Condensin-2 complex subunit D3 (NCAPD3) in Homo sapiens (entries 1 to 258 of 517)

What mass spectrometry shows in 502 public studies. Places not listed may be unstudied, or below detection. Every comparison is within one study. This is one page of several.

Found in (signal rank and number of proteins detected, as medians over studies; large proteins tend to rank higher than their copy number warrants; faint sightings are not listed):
A1847 cells: no. 500 of 4400 (1 study)
LM2 cells: no. 820 of 7400 (1 study)
blastocyst: no. 790 of 5800 (1 study)
OCI-Ly1 cells: no. 930 of 7900 (1 study)
SNU-C5 cells (Homo sapiens with Escherichia coli): no. 1000 of 9100 (1 study)
Merkel cell carcinoma xenograft tumor (Homo sapiens with Mus musculus): no. 1100 of 11000 (1 study)
cervical squamous cell carcinoma cells: no. 880 of 6300 (1 study)
SNU-C5 cells: no. 1100 of 8000 (1 study)
MDA-MB-231-LM2 cells: no. 940 of 5600 (1 study)
KBM-7 cells: no. 1300 of 7500 (1 study)
NALM-6 cells: no. 1400 of 8100 (1 study)
SCaBER cells: no. 1200 of 5400 (1 study)
RC-K8 cells: no. 1400 of 7800 (1 study)
colon cancer cells: no. 1400 of 6100 (1 study)
A673 cells: no. 1400 of 5900 (2 studies, 920 to 1900)
MOLT-4 cells: no. 1400 of 5600 (2 studies, 1300 to 1500)
MKL-1 cells (Homo sapiens with Merkel cell polyomavirus): no. 1200 of 3900 (1 study)
AML cells: no. 1500 of 6000 (3 studies, 1100 to 4600)
WaGa cells (Homo sapiens with Merkel cell polyomavirus): no. 1300 of 4200 (1 study)
CD8+ CAR-T cells: no. 1600 of 6400 (1 study)
A431/CCKBR cells: no. 1200 of 3500 (1 study)
patient-derived glioblastoma cells: no. 1300 of 4100 (1 study)
SK-BR-3 cells: no. 1500 of 5600 (1 study)
TIG-3 cells: no. 1800 of 6700 (1 study)
SK-N-SH cells (Homo sapiens with West Nile virus): no. 1200 of 3200 (1 study)
K029A cells: no. 1800 of 6600 (1 study)
NCI-H660 cells: no. 2200 of 9500 (1 study)
T-ALL cells: no. 2000 of 7500 (1 study)
TEX cells: no. 1900 of 6800 (1 study)
SU.86.86 cells: no. 2100 of 7900 (1 study)
H1792 cells: no. 1300 of 2900 (1 study)
NCI-H929 cells: no. 2200 of 8500 (1 study)
ovarian clear cell carcinoma cells: no. 1900 of 6100 (1 study)
PeTa cells: no. 1500 of 3700 (1 study)
NB4 cells: no. 1900 of 6000 (1 study)
HL-60 cells: no. 1900 of 5700 (3 studies, 1200 to 2300)
cultured cancer cells: no. 2200 of 8300 (1 study)
D283 Med cells: no. 2400 of 9600 (1 study)
LS180 cells: no. 2600 of 11000 (1 study)
hCMEC/D3 cells: no. 1400 of 3200 (1 study)
HEK293 Flp-In cells: no. 2300 of 8400 (1 study)
Mast97 cells: no. 2400 of 8700 (1 study)
Jurkat cells: no. 2100 of 6500 (14 studies, middle half 1600 to 2600)
U1 cells (Homo sapiens with Human immunodeficiency virus 1): no. 2100 of 6400 (1 study)
HT-1080 cells: no. 2400 of 8500 (2 studies, 2300 to 2500)
MAST109 cells: no. 2400 of 8700 (1 study)
ML-2 cells: no. 2000 of 5800 (1 study)
COR-L24 cells: no. 2400 of 8500 (1 study)
renal proximal tubular epithelial cells (Homo sapiens with BK polyomavirus): no. 2300 of 7500 (1 study)
giant cell tumor of bone cells: no. 2200 of 7000 (1 study)
LM3 cells: no. 1900 of 5300 (1 study)
SNU-423 cells: no. 2200 of 6600 (1 study)
U937 cells: no. 2000 of 5800 (5 studies, 1500 to 3200)
SK-MEL-28 cells: no. 2800 of 11000 (1 study)
OE33 cells: no. 2000 of 5500 (1 study)
KG-1 cells: no. 2100 of 6000 (1 study)
fibroblasts (Homo sapiens with Human betaherpesvirus 5): no. 2300 of 6900 (1 study)
1321N1 cells: no. 2900 of 11000 (1 study)
THP-1 cells: no. 2100 of 5900 (12 studies, middle half 1900 to 3100)
osteosarcoma cells: no. 2300 of 7100 (1 study)
KM12 cells: no. 2300 of 6700 (1 study)
OCI-AML3 cells: no. 2200 of 6000 (1 study)
GP2d cells: no. 2200 of 6200 (1 study)
cultured breast cell line: no. 2400 of 6900 (1 study)
lymphoma cell lines: no. 2700 of 9100 (1 study)
JJN-3 cells: no. 2600 of 8400 (1 study)
HaCaT cells: no. 2700 of 8400 (3 studies, 2500 to 4600)
renal proximal tubular epithelial cells: no. 2600 of 7500 (1 study)
HEK293A cells: no. 1900 of 4400 (1 study)
RS4;11 cells: no. 2300 of 5800 (1 study)
WPMY-1 cells: no. 1600 of 3100 (1 study)
T47D cells: no. 2300 of 6200 (2 studies, 1400 to 3300)
HAP1 cells: no. 2500 of 7100 (10 studies, middle half 1300 to 3100)
RKO cells: no. 2300 of 5900 (7 studies, 1500 to 4300)
Flp-In 293 cells: no. 2600 of 7700 (1 study)
BLM cells: no. 2600 of 7700 (1 study)
C-28/I2 cells: no. 1900 of 3800 (1 study)
Hep3B2.1-7 cells: no. 2400 of 6600 (1 study)
HEK293T cells: no. 2300 of 5700 (36 studies, middle half 1800 to 2700)
MDA-MB-468 cells: no. 2400 of 6200 (4 studies, 1000 to 3900)
KCNR cells: no. 2800 of 8700 (1 study)
embryoid bodies: no. 2600 of 7200 (1 study)
Ishikawa cells: no. 2500 of 6800 (1 study)
urothelial cells: no. 2700 of 7500 (1 study)
THP-1 cells (Homo sapiens with Semliki Forest virus): no. 2200 of 4900 (1 study)
OCI-AML2 cells: no. 2200 of 5200 (2 studies, 2100 to 2300)
urothelial cells (Homo sapiens with BK polyomavirus): no. 2700 of 7500 (1 study)
LS1034 cells: no. 2700 of 7900 (1 study)
hTERT RPE-1 cells: no. 2700 of 7800 (2 studies, 2600 to 2800)
glioma stem cells: no. 2600 of 7000 (3 studies, 1900 to 4600)
AsPC-1 cells: no. 2500 of 6700 (1 study)
KG-1a cells: no. 2400 of 6000 (1 study)
22Rv1 cells: no. 2400 of 6000 (5 studies, 1400 to 4500)
SKM-1 cells: no. 2400 of 6000 (1 study)
HPAC cells: no. 2500 of 6100 (1 study)
Ewing sarcoma xenograft tumors (Homo sapiens with Mus musculus): no. 2300 of 5600 (1 study)
cancer cell lines: no. 2600 of 6900 (2 studies, 2300 to 2900)
SW480 and SW620 cells: no. 1900 of 3700 (1 study)
AC16 cells: no. 2500 of 6500 (2 studies, 2500 to 2600)
OVCAR-8 cells: no. 2500 of 6300 (2 studies, 2100 to 3000)
Kasumi-1 cells: no. 2500 of 5900 (1 study)
MO3.13 cells: no. 1800 of 3100 (1 study)
SK-N-BE(2) cells (Homo sapiens with Human alphaherpesvirus 3): no. 2400 of 5600 (1 study)
MM6 cells: no. 2500 of 5900 (1 study)
Panc 10.05 cells: no. 2400 of 5500 (1 study)
SW480 cells: no. 2900 of 7900 (5 studies, 2400 to 4400)
A549 cells (Homo sapiens with Influenza A virus): no. 2800 of 7100 (2 studies, 2700 to 2800)
Ewing sarcoma cells: no. 2800 of 7300 (1 study)
bone marrow mesenchymal stem cells: no. 2800 of 7100 (1 study)
Flp-In T-REx 293 cells: no. 3000 of 8300 (1 study)
SEM cells: no. 3000 of 8100 (1 study)
OCI-AML5 cells: no. 2500 of 5900 (1 study)
HUVEC-CS cells: no. 2600 of 5900 (1 study)
SK-MEL-147 cells: no. 3000 of 8000 (1 study)
HFFF2 cells (Homo sapiens with Human betaherpesvirus 5): no. 2800 of 6800 (1 study)
SIG-M5 cells: no. 2600 of 5800 (1 study)
A549 cells (Homo sapiens with Human adenovirus C serotype 5): no. 2500 of 5600 (1 study)
UT-7 cells: no. 2600 of 5900 (1 study)
293T cells: no. 2500 of 5400 (2 studies, 1800 to 3100)
HEL92.1.7 cells: no. 2600 of 5800 (1 study)
Mono-Mac-6 cells: no. 2600 of 6000 (1 study)
HEK293 cells: no. 2800 of 6600 (39 studies, middle half 2200 to 3200)
1BR3-hTERT cells: no. 2900 of 7400 (1 study)
NCI-H1975 cells: no. 3000 of 7900 (1 study)
HaCaT cells (Homo sapiens with Human alphaherpesvirus 1): no. 2600 of 5800 (1 study)
KM12C cells: no. 2800 of 6800 (1 study)
KARPAS-45 cells: no. 2000 of 3400 (1 study)
LX-2 cells: no. 3000 of 7300 (2 studies, 2400 to 3500)
SUM159PT cells: no. 2800 of 6400 (3 studies, 1800 to 3100)
HPB-ALL cells: no. 2000 of 3200 (1 study)
PL-21 cells: no. 2600 of 5700 (1 study)
BT-20 cells: no. 3100 of 8100 (1 study)
Huh7 cells (Homo sapiens with Severe acute respiratory syndrome coronavirus 2): no. 3000 of 7600 (1 study)
A549 cells (Homo sapiens with Influenza B virus): no. 2600 of 5300 (1 study)
prostate cancer cells: no. 3200 of 8400 (2 studies, 2400 to 4000)
T24 cells: no. 3100 of 7700 (2 studies, 1700 to 4400)
KYSE-270 cells: no. 3200 of 8300 (1 study)
PLB-985 cells: no. 2700 of 5900 (1 study)
LNCaP AI cells: no. 2900 of 6700 (1 study)
CCRF-CEM cells: no. 2100 of 3600 (1 study)
P12-ICHIKAWA cells: no. 2000 of 3300 (1 study)
prostate tumor orthograft (Homo sapiens with Mus musculus): no. 1900 of 3000 (1 study)
KM12SM cells: no. 2900 of 6700 (1 study)
EOL-1 cells: no. 2700 of 5900 (1 study)
PEO1 cells: no. 2800 of 6300 (1 study)
low-grade serous ovarian cancer cells: no. 2100 of 3400 (1 study)
embryonic stem cells: no. 3200 of 8100 (4 studies, 2500 to 4300)
fibroblasts: no. 3100 of 7300 (3 studies, 3000 to 3400)
MM.1S cells: no. 3000 of 6800 (5 studies, 800 to 4100)
293T cells (Homo sapiens with Severe acute respiratory syndrome coronavirus 2): no. 3100 of 7600 (1 study)
HSMM-C3 cells: no. 2300 of 4100 (1 study)
SK-MEL-2 cells: no. 2900 of 6600 (1 study)
BE(2)-C cells: no. 2700 of 5400 (2 studies, 1700 to 3800)
NCI-H2030 cells: no. 3300 of 7900 (1 study)
451Lu cells: no. 2300 of 4000 (1 study)
epithelial cells: no. 2000 of 2900 (1 study)
HCT116 cells: no. 3000 of 6700 (14 studies, middle half 2500 to 3300)
LS174T cells: no. 2900 of 6000 (1 study)
SD-1 cells: no. 2800 of 5700 (1 study)
SK-N-BE(2) cells: no. 3000 of 6600 (2 studies, 2300 to 3700)
HMC3 cells: no. 3400 of 8100 (2 studies, 2300 to 4500)
MOLT-16 cells: no. 2200 of 3400 (1 study)
bladder cancer cell lines: no. 2700 of 4900 (1 study)
HFFF-TERT fibroblasts (Homo sapiens with Vaccinia virus): no. 3200 of 6900 (2 studies, 3000 to 3400)
NCI-H1568 cells: no. 3300 of 7200 (1 study)
glioblastoma cells: no. 3300 of 7200 (1 study)
HCCLM3 cells: no. 3000 of 5800 (1 study)
MDA-MB-231 cells: no. 3100 of 6300 (14 studies, middle half 2200 to 3800)
iPS cells: no. 2600 of 4300 (3 studies, 2000 to 4700)
SW620 cells: no. 3200 of 6800 (3 studies, 2400 to 4100)
EBC-1 cells: no. 3300 of 7100 (1 study)
neuroblastoma cells: no. 2400 of 3800 (1 study)
gastric cancer cell lines: no. 3400 of 7500 (1 study)
ERα-CALUX cells: no. 2700 of 4700 (1 study)
trophectoderm-like cells: no. 3700 of 8600 (1 study)
MOLM-13 cells: no. 3400 of 7600 (2 studies, 2800 to 4100)
T cells: no. 2800 of 4900 (2 studies, 2000 to 3500)
CHME3 cells: no. 2400 of 3800 (1 study)
naive pluripotent stem cells: no. 2600 of 4300 (1 study)
SW1990 cells: no. 3300 of 7000 (1 study)
soleus muscle: no. 3000 of 5800 (1 study)
PEER cells: no. 2300 of 3400 (1 study)
induced pluripotent stem cells: no. 3500 of 7700 (11 studies, middle half 2900 to 3900)
JeKo-1 cells: no. 3000 of 5500 (1 study)
fibroblasts (Homo sapiens with Murine respirovirus): no. 3400 of 7300 (1 study)
CD4+ T cells: no. 3500 of 7700 (2 studies, 3300 to 3700)
H1299 cells: no. 3500 of 7500 (2 studies, 3300 to 3600)
QBI-293 cells: no. 3300 of 7000 (1 study)
GAMG cells: no. 3300 of 7000 (2 studies, 2600 to 4100)
U2OS cells: no. 3400 of 7000 (10 studies, middle half 3000 to 3600)
SK-N-SH cells: no. 2300 of 3300 (1 study)
A2780 cells: no. 3400 of 7300 (3 studies, 3200 to 4000)
A549-ACE2 cells: no. 2900 of 5100 (1 study)
NT2-D1 cells: no. 2800 of 4800 (1 study)
OV81.2 cells: no. 3400 of 7200 (1 study)
MCF7 cells: no. 3400 of 7200 (13 studies, middle half 3100 to 4400)
Ramos cells: no. 3300 of 6600 (3 studies, 2800 to 3800)
A549 cells (Homo sapiens with Simian adenovirus Y25 with Severe acute respiratory syndrome coronavirus 2): no. 3300 of 6400 (1 study)
ME-1 cells: no. 3100 of 5800 (1 study)
Huh7 cells: no. 3500 of 7400 (8 studies, middle half 3100 to 3600)
HFF-1 cells: no. 2600 of 4000 (1 study)
LOUCY cells: no. 2500 of 3600 (1 study)
OPM-2 cells: no. 3800 of 8100 (1 study)
BT-549 cells: no. 3600 of 7200 (2 studies, 3100 to 4000)
osteoblasts: no. 3500 of 7100 (1 study)
SK-MEL-239 cells: no. 2900 of 4700 (1 study)
dermal microvascular endothelial cells: no. 3400 of 6700 (2 studies, 2400 to 4500)
HFFF-TERT fibroblasts: no. 3500 of 6900 (2 studies, 3300 to 3700)
colorectal tumor: no. 3800 of 8000 (2 studies, 2800 to 4800)
iPSC-derived cardiomyocytes: no. 3900 of 8600 (2 studies, 3000 to 4900)
IGROV1 cells: no. 3000 of 5200 (1 study)
TT cells: no. 3800 of 8100 (1 study)
Caco-2 cells: no. 2900 of 4500 (3 studies, 2300 to 3400)
colon organoids: no. 3700 of 7500 (1 study)
A375 cells: no. 3400 of 6200 (5 studies, 1400 to 4100)
T-REx-293 cells: no. 3600 of 7100 (2 studies, 2900 to 4300)
HK-2 cells (Homo sapiens with Severe acute respiratory syndrome coronavirus 2): no. 2800 of 4300 (1 study)
NB1 cells: no. 4000 of 8300 (2 studies, 3000 to 5000)
MIA PaCa-2 cells: no. 3500 of 6500 (4 studies, 2900 to 4300)
Huh7 cells (Homo sapiens with MERS coronavirus): no. 3600 of 6900 (1 study)
K562 cells: no. 3600 of 6900 (17 studies, middle half 2600 to 3800)
Calu-3 cells: no. 3800 of 7400 (1 study)
melanoma cells: no. 3800 of 7400 (1 study)
THP-1 macrophages: no. 3300 of 5500 (3 studies, 1500 to 3800)
SK-N-BE(2)-C cells: no. 3000 of 4700 (1 study)
Caco-2 cells (Homo sapiens with Severe acute respiratory syndrome coronavirus 2): no. 3100 of 4900 (3 studies, 2900 to 3500)
PC-3 cells: no. 3800 of 7500 (3 studies, 2100 to 6200)
DLD-1 cells: no. 3900 of 7800 (4 studies, 1600 to 4100)
foreskin fibroblasts: no. 3800 of 7200 (1 study)
Calu-3 cells (Homo sapiens with Severe acute respiratory syndrome coronavirus 2): no. 3900 of 7400 (2 studies, 3800 to 3900)
SaOS-2 cells: no. 3700 of 7000 (1 study)
JHOC-5 cells: no. 3700 of 6900 (2 studies, 3500 to 3900)
OECM-1 cells: no. 3700 of 6700 (1 study)
HepG2 cells: no. 4100 of 8200 (5 studies, 570 to 5600)
transplanted colon organoids: no. 3700 of 6700 (1 study)
A549-hACE2 cells (Homo sapiens with Severe acute respiratory syndrome coronavirus 2): no. 3700 of 6700 (1 study)
MFM223 and MDA-MB-231 cells: no. 3800 of 6900 (1 study)
PNT1A cells: no. 3300 of 5300 (1 study)
ES-2 cells: no. 3200 of 4800 (1 study)
THP-1 macrophages (Homo sapiens with Vaccinia virus): no. 3900 of 7200 (1 study)
HBEC3-KT cells: no. 3200 of 4600 (1 study)
PANC-1 cells: no. 3900 of 7200 (4 studies, 3300 to 4500)
MNT-1 cells: no. 3500 of 5800 (2 studies, 1600 to 5500)
Hs 578T cells: no. 3500 of 5500 (1 study)
bone marrow plasma cells: no. 3600 of 5900 (1 study)
UM-UC-3 cells: no. 3400 of 5200 (1 study)
SH-SY5Y cells: no. 4200 of 8000 (10 studies, middle half 2500 to 4600)
SET-2 cells: no. 3600 of 5900 (1 study)
EA.hy926 cells: no. 4200 of 7900 (2 studies, 4100 to 4300)
A549 cells: no. 4100 of 7400 (12 studies, middle half 3600 to 4600)
LP-1 cells: no. 4300 of 8100 (1 study)
A549-hACE2 cells: no. 3900 of 6700 (1 study)
A549-ACE2 cells (Homo sapiens with Severe acute respiratory syndrome coronavirus 2): no. 3500 of 5400 (2 studies, 3100 to 3900)
A431 cells: no. 4200 of 8000 (2 studies, 3600 to 4900)
HCT-15 cells: no. 3500 of 5400 (1 study)
H460 cells: no. 3900 of 6500 (1 study)
H4 cells: no. 3500 of 5100 (1 study)
U-87 MG cells: no. 4300 of 7900 (2 studies, 4200 to 4400)